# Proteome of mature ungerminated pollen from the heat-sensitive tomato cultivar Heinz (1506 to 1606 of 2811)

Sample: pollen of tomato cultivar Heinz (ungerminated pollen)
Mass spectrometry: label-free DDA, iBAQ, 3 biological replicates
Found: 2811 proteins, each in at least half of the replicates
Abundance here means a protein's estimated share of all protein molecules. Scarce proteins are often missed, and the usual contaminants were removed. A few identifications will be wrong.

| Id | Accession | Protein | Matched species | Abundance (ppm) | Detected in |
| --- | --- | --- | --- | --- | --- |
| Solyc10g017530.3.1RNAhelicaseDEAD33 | Solyc10g017530.3.1RNAhelicaseDEAD33 | Solyc10g017530.3.1 RNA helicase DEAD33 |  | 28 | 3/3 |
| GLRG_04266 | E3QE34 | Solyc02g091900.4.1 Cysteine desulfurase IscS (AHRD V3.3 *** E3QE34_COLGM) | Colletotrichum graminicola | 28 | 3/3 |
| MKP11.4 | Q9FFJ0 | Solyc04g014490.1.1 B-cell receptor-associated-like protein (AHRD V3.3 *** Q9FFJ0_ARATH) | Arabidopsis thaliana | 27 | 2/3 |
| B6SY57 | B6SY57 | Solyc12g099240.2.1 Huntingtin interacting protein K (AHRD V3.3 *** B6SY57_MAIZE) | Zea mays | 27 | 2/3 |
| CTI12_AA036500 | A0A2U1QFF8 | Solyc02g080380.4.1 Derlin (AHRD V3.3 *-* A0A2U1QFF8_ARTAN) | Artemisia annua | 27 | 2/3 |
| A0A2G3CBN8 | A0A2G3CBN8 | Solyc06g076650.4.1 Enolase (AHRD V3.3 *** A0A2G3CBN8_CAPCH) |  | 27 | 2/3 |
| CTI12_AA359030 | A0A2U1MGW3 | Solyc12g042370.3.1 NAD(P)-binding Rossmann-fold superfamily protein (AHRD V3.3 *** A0A2U1MGW3_ARTAN) | Artemisia annua | 27 | 2/3 |
| CTI12_AA320100 | A0A2U1MY23 | Solyc08g021940.4.1 Calcium-dependent lipid-binding (CaLB domain) family protein (AHRD V3.11 *-* tr | Artemisia annua | 27 | 2/3 |
| Atu4691 | A9CH04 | Solyc03g120670.3.1 2-hydroxyacid dehydrogenase (AHRD V3.3 *** A9CH04_AGRFC) | Agrobacterium fabrum | 27 | 2/3 |
| A0A318DU47 | A0A318DU47 | Solyc05g052260.3.1 O-acetyl-ADP-ribose deacetylase (Regulator of RNase III) (AHRD V3.3 *** A0A318DU47_9GAMM) |  | 27 | 2/3 |
| A0A1U8GS48 | A0A1U8GS48 | Solyc08g074410.5.1 Tryptophan--tRNA ligase, cytoplasmic (AHRD V3.11 *** tr | Capsicum annuum | 27 | 3/3 |
| LOC103635288 | B4FN06 | Solyc02g071150.3.1 Double-stranded DNA-binding family protein (AHRD V3.3 *** B4FN06_MAIZE) | Zea mays | 27 | 2/3 |
| Solyc07g065840.2.1molecularchaperoneHsp9 | Solyc07g065840.2.1molecularchaperoneHsp9 | Solyc07g065840.2.1 molecular chaperone Hsp90-2 |  | 27 | 2/3 |
| KFL_000130330 | A0A1Y1HN88 | Solyc01g066480.3.1 Fumarylacetoacetate hydrolase family (AHRD V3.3 *** A0A1Y1HN88_KLENI) | Klebsormidium nitens | 27 | 2/3 |
| BVC80_8917g17 | A0A200QRS9 | Solyc12g099470.2.1 Elongation factor (AHRD V3.3 *** A0A200QRS9_9MAGN) | Macleaya cordata | 27 | 2/3 |
| NINV10 | V5N4X0 | Solyc01g100810.3.1 Neutral/alkaline invertase (AHRD V3.3 *** V5N4X0_MANES) | Manihot esculenta | 27 | 3/3 |
| Solyc08g068060.3.1transmembraneprotein(A | Solyc08g068060.3.1transmembraneprotein(A | Solyc08g068060.3.1 transmembrane protein (AHRD V3.3 *** AT4G32680.1) |  | 26 | 2/3 |
| Solyc04g008490.2.1NADHdehydrogenase[ubiq | Solyc04g008490.2.1NADHdehydrogenase[ubiq | Solyc04g008490.2.1 NADH dehydrogenase [ubiquinone].1 |  | 26 | 2/3 |
| CTI12_AA347890 | A0A2U1MS96 | Solyc06g053460.3.1 Prefoldin 2 (AHRD V3.3 *** A0A2U1MS96_ARTAN) | Artemisia annua | 26 | 3/3 |
| glmS | A0A2I0VLF2 | Solyc01g087870.5.1 Glutamine--fructose-6-phosphate aminotransferase [isomerizing] (AHRD V3.11 *** tr | Dendrobium catenatum | 26 | 2/3 |
| GA_TR1408_c0_g1_i1_g.4524 | A0A1J3CLI6 | Solyc05g054370.2.1 Acyl-CoA dehydrogenase family member 10 (AHRD V3.3 *** A0A1J3CLI6_NOCCA) | Noccaea caerulescens | 26 | 2/3 |
| T459_21340 | A0A1U8DRF1 | Solyc08g022210.4.1 Methylthioribose-1-phosphate isomerase (AHRD V3.3 *** A0A1U8DRF1_CAPAN) | Capsicum annuum | 26 | 3/3 |
| Solyc11g066130.1.1osmotin | Solyc11g066130.1.1osmotin | Solyc11g066130.1.1 osmotin |  | 26 | 2/3 |
| CQW23_23860 | A0A2G2VT42 | Solyc10g074650.2.1 Hexosyltransferase (AHRD V3.3 *** A0A2G2VT42_CAPBA) | Capsicum baccatum | 26 | 3/3 |
| A0A2G3CD35 | A0A2G3CD35 | Solyc12g010560.3.1 GDSL esterase/lipase (AHRD V3.3 *** A0A2G3CD35_CAPCH) |  | 26 | 2/3 |
| A0A1U8EGC7 | A0A1U8EGC7 | Solyc09g005640.3.1 Protein SCO1-like protein 1, mitochondrial (AHRD V3.3 *** A0A1U8EGC7_CAPAN) | Capsicum annuum | 26 | 2/3 |
| CTI12_AA554470 | A0A2U1KX98 | Solyc09g011450.4.1 Proteasome inhibitor-related protein (AHRD V3.3 *** A0A2U1KX98_ARTAN) | Artemisia annua | 26 | 3/3 |
| T459_24343 | A0A1U8DZC1 | Solyc07g039450.3.1 Translation machinery-associated protein 22 (AHRD V3.3 *** A0A1U8DZC1_CAPAN) | Capsicum annuum | 26 | 2/3 |
| Solyc06g007320.3.1Ubiquitinactivatingenz | Solyc06g007320.3.1Ubiquitinactivatingenz | Solyc06g007320.3.1 Ubiquitin activating enzyme .1 |  | 26 | 3/3 |
| CTI12_AA524110 | A0A2U1L7N5 | Solyc09g010930.5.1 NAD(P)-binding Rossmann-fold superfamily protein (AHRD V3.11 *** tr | Artemisia annua | 26 | 2/3 |
| B6T9E7 | B6T9E7 | Solyc06g082120.5.1 Ran-binding protein 1 (AHRD V3.11 *** tr | Zea mays | 26 | 2/3 |
| A0A2G3BG70 | A0A2G3BG70 | Solyc10g084050.2.1 Cell division cycle protein 48-like protein (AHRD V3.3 *** A0A2G3BG70_CAPCH) |  | 26 | 3/3 |
| LOC108998045 | A0A2I4FEE8 | Solyc02g071770.3.1 oil body-associated protein 2A-like (AHRD V3.3 *** A0A2I4FEE8_9ROSI) | Juglans regia | 26 | 2/3 |
| BVC80_8971g55 | A0A200R0U5 | Solyc11g071870.2.1 Ubiquitin-conjugating enzyme (AHRD V3.3 *** A0A200R0U5_9MAGN) | Macleaya cordata | 26 | 2/3 |
| LOC109012431 | A0A2I4H0D9 | Solyc03g111640.4.1 programmed cell death protein 4-like (AHRD V3.3 *** A0A2I4H0D9_9ROSI) | Juglans regia | 26 | 3/3 |
| CTI12_AA326700 | A0A2U1MYZ7 | Solyc02g067530.5.1 Oxoglutarate/iron-dependent oxygenase (AHRD V3.11 *** tr | Artemisia annua | 26 | 3/3 |
| T459_17116 | A0A1U8H9C6 | Solyc06g065930.5.1 ER membrane protein complex subunit 7-like protein (AHRD V3.11 *** tr | Capsicum annuum | 26 | 2/3 |
| T459_00735 | A0A1U8GPQ3 | Solyc08g077840.3.1 (S)-ureidoglycine aminohydrolase (AHRD V3.3 *** A0A1U8GPQ3_CAPAN) | Capsicum annuum | 26 | 2/3 |
| Solyc02g038815.1.1tail-anchoredproteinin | Solyc02g038815.1.1tail-anchoredproteinin | Solyc02g038815.1.1 tail-anchored protein insertion receptor WRB-like protein (AHRD V3.3 *** AT4G16444.1) |  | 26 | 2/3 |
| T459_19372 | A0A1U8FDB9 | Solyc07g042570.3.1 Eukaryotic translation initiation factor 3 subunit K (AHRD V3.3 *** A0A1U8FDB9_CAPAN) | Capsicum annuum | 26 | 2/3 |
| A0A1J3EB91 | A0A1J3EB91 | Solyc05g018417.1.1 3-hydroxyisobutyryl-CoA hydrolase-like protein 3, mitochondrial (AHRD V3.3 *** A0A1J3EB91_NOCCA) | Noccaea caerulescens | 26 | 3/3 |
| CTI12_AA242840 | A0A2U1NPK1 | Solyc03g007270.3.1 Protein phosphatase 2C family protein (AHRD V3.3 *** A0A2U1NPK1_ARTAN) | Artemisia annua | 26 | 3/3 |
| A0A2I4F2X5 | A0A2I4F2X5 | Solyc09g072900.4.1 endo-1,31,4-beta-D-glucanase-like (AHRD V3.3 *** A0A2I4F2X5_9ROSI) | Juglans regia | 26 | 2/3 |
| GA_TR9894_c0_g1_i1_g.32917 | A0A1J3EQ45 | Solyc01g107150.3.1 Zinc finger protein-like 1-like protein (AHRD V3.3 *** A0A1J3EQ45_NOCCA) | Noccaea caerulescens | 26 | 3/3 |
| CFOL_v3_29369 | A0A1Q3D0I4 | Solyc01g009380.3.1 Nicalin (AHRD V3.3 *** A0A1Q3D0I4_CEPFO) | Cephalotus follicularis | 26 | 2/3 |
| Solyc06g071650.3.1AP.1 | Solyc06g071650.3.1AP.1 | Solyc06g071650.3.1 AP.1 |  | 26 | 2/3 |
| T459_08200 | A0A2G2ZVU0 | Solyc03g121830.1.1 Glycylpeptide N-tetradecanoyltransferase (AHRD V3.3 *** A0A2G2ZVU0_CAPAN) | Capsicum annuum | 25 | 2/3 |
| A0A2G3A9D5 | A0A2G3A9D5 | Solyc02g081140.3.1 plant UBX domain-containing protein 4 (AHRD V3.3 *** A0A2G3A9D5_CAPAN) |  | 25 | 3/3 |
| T459_15363 | A0A1U8F473 | Solyc05g054100.3.1 ER membrane protein complex subunit 3 (AHRD V3.3 *** A0A1U8F473_CAPAN) | Capsicum annuum | 25 | 2/3 |
| YSL3 | A0A2D1UXE7 | Solyc02g005340.5.1 Yellow stripe-like protein (AHRD V3.11 *** tr | Rosa hybrid | 25 | 2/3 |
| Solyc12g043110.2.1LETSW12 | Solyc12g043110.2.1LETSW12 | Solyc12g043110.2.1 LETSW12 |  | 25 | 3/3 |
| Solyc03g007340.5.1polypyrimidinetract-bi | Solyc03g007340.5.1polypyrimidinetract-bi |  |  | 25 | 2/3 |
| TCM_038288 | A0A061GNA0 | Solyc06g074150.3.1 Leucine-rich repeat family protein (AHRD V3.3 *** A0A061GNA0_THECC) | Theobroma cacao | 25 | 2/3 |
| BVC80_1815g49 | A0A200QW13 | Solyc04g054710.3.1 Aminotransferase (AHRD V3.3 *** A0A200QW13_9MAGN) | Macleaya cordata | 25 | 2/3 |
| F4I9R1 | F4I9R1 | Solyc01g103875.1.1 Basic-leucine zipper (BZIP) transcription factor family protein (AHRD V3.3 *** F4I9R1_ARATH) | Arabidopsis thaliana | 25 | 3/3 |
| Solyc03g113090.3.1microtubule-associated | Solyc03g113090.3.1microtubule-associated | Solyc03g113090.3.1 microtubule-associated futsch-like protein (AHRD V3.3 *** AT5G62550.1) |  | 25 | 3/3 |
| MP_TR25904_c0_g1_i1_g.75606 | A0A1J3J113 | Solyc07g041970.5.1 Subtilisin-like protease (AHRD V3.11 *** tr | Noccaea caerulescens | 25 | 3/3 |
| BVC80_9049g60 | A0A200R2H4 | Solyc02g089230.3.1 DSBA-like thioredoxin domain (AHRD V3.3 *** A0A200R2H4_9MAGN) | Macleaya cordata | 25 | 3/3 |
| ISTL8 | Q8L402 | Solyc06g066690.4.1 Regulator of Vps4 activity in the MVB pathway protein (AHRD V3.3 *** Q8L402_ARATH) | Arabidopsis thaliana | 25 | 3/3 |
| BVC80_1835g713 | A0A200R6G6 | Solyc09g005700.3.1 Diaminopimelate epimerase (AHRD V3.3 *** A0A200R6G6_9MAGN) | Macleaya cordata | 25 | 2/3 |
| M569_14182 | S8C1H7 | Solyc10g050850.2.1 Galactose-1-phosphate uridylyltransferase (AHRD V3.3 *** S8C1H7_9LAMI) | Genlisea aurea | 25 | 2/3 |
| Solyc10g005890.3.1DNAdamage-induciblepro | Solyc10g005890.3.1DNAdamage-induciblepro | Solyc10g005890.3.1 DNA damage-inducible protein.1 |  | 25 | 3/3 |
| A0A2G2WNW8 | A0A2G2WNW8 | Solyc06g082630.4.1 26S protease regulatory subunit 6B-like protein (AHRD V3.3 *** A0A2G2WNW8_CAPBA) | Capsicum baccatum | 25 | 3/3 |
| A0A2I4FR69 | A0A2I4FR69 | Solyc11g011880.2.1 cysteine-rich receptor-like protein kinase 2 (AHRD V3.3 *** A0A2I4FR69_9ROSI) | Juglans regia | 25 | 2/3 |
| T459_03544 | A0A2G3AN52 | Solyc08g013860.3.1 Malic enzyme (AHRD V3.3 *** A0A2G3AN52_CAPAN) | Capsicum annuum | 25 | 2/3 |
| Solyc03g120490.3.1DNA-directedRNApolymer | Solyc03g120490.3.1DNA-directedRNApolymer | Solyc03g120490.3.1 DNA-directed RNA polymerase subunit beta (AHRD V3.3 *** AT3G16200.1) |  | 25 | 3/3 |
| A6MD23 | A6MD23 | Solyc07g066270.5.1 6-phosphogluconolactonase (AHRD V3.11 *** tr | Oryza brachyantha | 25 | 2/3 |
| T459_17965 | A0A1U8H3N8 | Solyc06g073150.3.1 COP9 signalosome complex subunit 5 (AHRD V3.3 *** A0A1U8H3N8_CAPAN) | Capsicum annuum | 25 | 2/3 |
| BVC80_9069g3 | A0A200PNW4 | Solyc03g120270.4.1 Coatomer subunit beta (AHRD V3.3 *** A0A200PNW4_9MAGN) | Macleaya cordata | 25 | 2/3 |
| Solyc10g084690.2.1ADP-ribosylationfactor | Solyc10g084690.2.1ADP-ribosylationfactor | Solyc10g084690.2.1 ADP-ribosylation factor GTPase-activating protein.1 |  | 25 | 2/3 |
| T459_33951 | A0A2G2XXL6 | Solyc01g102570.5.1 Eukaryotic translation initiation factor 3 subunit C (AHRD V3.11 *** tr | Capsicum annuum | 25 | 2/3 |
| A0A2G3BRK1 | A0A2G3BRK1 | Solyc08g062820.3.1 Cytokinin riboside 5-monophosphate phosphoribohydrolase (AHRD V3.3 *** A0A2G3BRK1_CAPCH) |  | 24 | 2/3 |
| BVC80_1835g435 | A0A200R5Q3 | Solyc03g063030.4.1 Amino acid transporter (AHRD V3.3 *** A0A200R5Q3_9MAGN) | Macleaya cordata | 24 | 2/3 |
| trpB | B2J8R2 | Solyc07g064280.3.1 Tryptophan synthase beta chain (AHRD V3.3 *** B2J8R2_NOSP7) | Nostoc punctiforme | 24 | 2/3 |
| L195_g018441 | A0A2K3MWS1 | Solyc04g012040.3.1 26S proteasome non-ATPase regulatory subunit 12-like protein (AHRD V3.3 *** A0A2K3MWS1_TRIPR) | Trifolium pratense | 24 | 2/3 |
| A0A2G3DFZ1 | A0A2G3DFZ1 | Solyc05g018590.3.1 26S protease regulatory subunit 8 (AHRD V3.3 *** A0A2G3DFZ1_CAPCH) |  | 24 | 2/3 |
| T459_26961 | A0A2G2YCL6 | Solyc05g010150.3.1 HD domain-containing protein 2 (AHRD V3.3 *** A0A2G2YCL6_CAPAN) | Capsicum annuum | 24 | 2/3 |
| CQW23_28050 | A0A2G2VFG5 | Solyc03g113780.3.1 NAD(P)H-hydrate epimerase (AHRD V3.3 *** A0A2G2VFG5_CAPBA) | Capsicum baccatum | 24 | 3/3 |
| Solyc02g089720.3.1Beta-glucan-bindingpro | Solyc02g089720.3.1Beta-glucan-bindingpro | Solyc02g089720.3.1 Beta-glucan-binding protein.1 |  | 24 | 2/3 |
| A0A2G3DAE2 | A0A2G3DAE2 | Solyc08g082830.3.1 Glutamine-dependent NAD(+) synthetase (AHRD V3.3 *** A0A2G3DAE2_CAPCH) |  | 24 | 2/3 |
| Solyc01g079680.3.1RANGTPase-activatingpr | Solyc01g079680.3.1RANGTPase-activatingpr | Solyc01g079680.3.1 RAN GTPase-activating protein.1 |  | 24 | 2/3 |
| A0A2G3D849 | A0A2G3D849 | Solyc02g091210.1.1 Eukaryotic translation initiation factor 5 (AHRD V3.3 *** A0A2G3D849_CAPCH) |  | 24 | 3/3 |
| NbNADK3 | F2Z9R6 | Solyc07g062150.3.1 NAD kinase (AHRD V3.3 *** F2Z9R6_NICBE) | Nicotiana benthamiana | 24 | 3/3 |
| Solyc09g091820.5.1putativetype1membranep | Solyc09g091820.5.1putativetype1membranep |  |  | 24 | 2/3 |
| COG1 | F4KCR7 | Solyc03g120700.3.1 Vps51/Vps67 family (Components of vesicular transport) protein (AHRD V3.3 *** F4KCR7_ARATH) | Arabidopsis thaliana | 24 | 3/3 |
| CTI12_AA336970 | A0A2U1MVU3 | Solyc10g083390.2.1 S-adenosyl-L-methionine-dependent methyltransferases superfamily protein (AHRD V3.3 *** A0A2U1MVU3_ARTAN) | Artemisia annua | 24 | 2/3 |
| TSC10A | A0A1I9LMA8 | Solyc06g054330.3.1 NAD(P)-binding Rossmann-fold superfamily protein (AHRD V3.3 *** A0A1I9LMA8_ARATH) | Arabidopsis thaliana | 24 | 2/3 |
| CQW23_00893 | A0A2G2XM34 | Solyc08g075390.4.1 Nudix hydrolase 3 (AHRD V3.3 *** A0A2G2XM34_CAPBA) | Capsicum baccatum | 23 | 2/3 |
| A0A2G3ATH9 | A0A2G3ATH9 | Solyc10g006450.3.1 COBRA-like protein 10 (AHRD V3.3 *** A0A2G3ATH9_CAPCH) |  | 23 | 2/3 |
| T459_09591 | A0A1U8FZY1 | Solyc03g083390.5.1 Nuclear migration protein nudC (AHRD V3.11 *** tr | Capsicum annuum | 23 | 3/3 |
| T459_00604 | A0A1U8E025 | Solyc05g026130.3.1 AP complex subunit sigma (AHRD V3.3 *** A0A1U8E025_CAPAN) | Capsicum annuum | 23 | 2/3 |
| T459_25360 | A0A2G2YKH9 | Solyc04g005850.1.1 Exocyst complex component EXO84A (AHRD V3.3 *** A0A2G2YKH9_CAPAN) | Capsicum annuum | 23 | 3/3 |
| BVC80_8607g12 | A0A200PYH9 | Solyc10g048180.1.1 Amino acid transporter (AHRD V3.3 *** A0A200PYH9_9MAGN) | Macleaya cordata | 23 | 2/3 |
| T459_01359 | A0A1U8GV12 | Solyc01g091730.3.1 Peroxisomal membrane protein 11E (AHRD V3.3 *** A0A1U8GV12_CAPAN) | Capsicum annuum | 23 | 2/3 |
| CTI12_AA333920 | A0A2U1MUU8 | Solyc04g005030.4.1 Phosphoglucosamine mutase family protein (AHRD V3.3 *** A0A2U1MUU8_ARTAN) | Artemisia annua | 23 | 3/3 |
| Solyc03g031880.3.1Lysine-specifichistone | Solyc03g031880.3.1Lysine-specifichistone | Solyc03g031880.3.1 Lysine-specific histone demethylase.1 |  | 23 | 2/3 |
| CTI12_AA177450 | A0A2U1PBS7 | Solyc10g017590.3.1 Calcium-dependent lipid-binding (CaLB domain) family protein (AHRD V3.3 *** A0A2U1PBS7_ARTAN) | Artemisia annua | 23 | 2/3 |
| T459_34146 | A0A2G2XX24 | Solyc05g055090.4.1 Ubiquitin carboxyl-terminal hydrolase 12 (AHRD V3.3 *** A0A2G2XX24_CAPAN) | Capsicum annuum | 23 | 2/3 |
| CTI12_AA451890 | A0A2U1LI52 | Solyc12g038630.2.1 BSD domain-containing protein (AHRD V3.3 *** A0A2U1LI52_ARTAN) | Artemisia annua | 23 | 3/3 |
| CFOL_v3_13682 | A0A1Q3BQQ5 | Solyc09g098120.3.1 DUF1264 domain-containing protein (AHRD V3.3 *** A0A1Q3BQQ5_CEPFO) | Cephalotus follicularis | 23 | 2/3 |
| A0A2I4FJ12 | A0A2I4FJ12 | Solyc01g107750.3.1 phosphatidylinositol 3,4,5-trisphosphate 3-phosphatase and protein-tyrosine-phosphatase PTEN2A-like (AHRD V3.3 *** A0A2I4FJ12_9ROSI) | Juglans regia | 23 | 3/3 |